tamB – Translocation and assembly module subunit TamB, Escherichia coli

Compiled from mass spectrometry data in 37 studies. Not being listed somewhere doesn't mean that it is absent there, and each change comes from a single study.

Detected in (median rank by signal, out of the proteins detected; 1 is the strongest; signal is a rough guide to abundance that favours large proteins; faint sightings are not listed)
- cultured cells (Escherichia coli with Escherichia phage hildybeyeler); no. 290 of 2400 (1 study)
- cultured cells (Escherichia coli with Escherichia virus T7); no. 670 of 2700 (1 study)
- cultured cells; no. 990 of 2100 (29 studies, middle half 660 to 1200)
- biofilm; no. 1700 of 2500 (1 study)

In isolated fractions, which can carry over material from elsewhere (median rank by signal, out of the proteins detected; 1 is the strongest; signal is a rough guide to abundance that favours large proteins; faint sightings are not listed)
- cultured cells, membrane vesicles, gradient fraction 8; no. 100 of 2000 (1 study)
- cultured cells, membrane vesicles; no. 95 of 1500 (1 study)
- cultured cells, membrane vesicles, gradient fraction 7; no. 110 of 2000 (1 study)
- cultured cells, membrane vesicles, gradient fraction 10; no. 89 of 1100 (1 study)
- cultured cells, membrane vesicles, gradient fraction 6; no. 130 of 2000 (1 study)
- cultured cells, membrane vesicles, gradient fraction 5; no. 150 of 2000 (1 study)
- cultured cells, membrane vesicles, gradient fraction 4; no. 150 of 2000 (1 study)
- cultured cells, membrane vesicles, gradient fraction 11; no. 150 of 1900 (1 study)
- cultured cells, membrane vesicles, gradient fraction 3; no. 160 of 1600 (1 study)
- cultured cells, outer membrane; no. 99 of 400 (1 study)
- cultured cells, membranes; no. 210 of 1600 (2 studies, 140 to 280)
- cultured cells, insoluble fraction; no. 410 of 2200 (1 study)
- cultured cells, protein aggregates; no. 540 of 2400 (1 study)

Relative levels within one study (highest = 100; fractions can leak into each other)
- fractions of cultured cells: membrane vesicles, gradient fraction 8 100, membrane vesicles 98, membrane vesicles, gradient fraction 7 91, membrane vesicles, gradient fraction 4 88, down to membrane vesicles, gradient fraction 2 57
- fractions of cultured cells: Tris/SDS-soluble fraction 100, Tris/Triton X-100-soluble fraction 65

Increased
- aerobic vs anaerobic growth, wild type — uropathogenic Escherichia coli CFT073 cells grown in MOPS glucose minimal medium — 2.2× (n=3)
- 90 min outgrowth vs stationary phase (0 min) — Escherichia coli K-12 cells growing in LB — 2.1× (n=2)
- sdsR deletion vs wild type — Escherichia coli K-12 MG1655 cells grown in Gutnick minimal medium and nitrogen-starved for 24 h — 1.4× (n=3)

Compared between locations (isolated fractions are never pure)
- Tris/Triton X-100-soluble fraction vs Tris-soluble fraction — Escherichia coli K-12 MG1655 cells grown in LB to early stationary phase — quantified only in Triton-soluble (n=3)
- Tris/SDS-soluble fraction vs Tris-soluble fraction — Escherichia coli K-12 MG1655 cells grown in LB to early stationary phase — quantified only in SDS-soluble (n=3)